Sus scrofa PTEN (Phosphatidylinositol 3,4,5-trisphosphate 3-phosphatase and dual-specificity protein phosphatase PTEN)

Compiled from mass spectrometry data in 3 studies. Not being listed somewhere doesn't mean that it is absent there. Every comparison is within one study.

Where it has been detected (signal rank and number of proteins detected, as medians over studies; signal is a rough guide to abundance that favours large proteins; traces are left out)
* cerebral cortex: rank 2400 of 4600 (1 study)
* pancreatic ductal organoids: rank 3700 of 8300 (1 study)
* caudate nucleus: rank 3000 of 5100 (1 study)
* liver: rank 3900 of 5600 (1 study)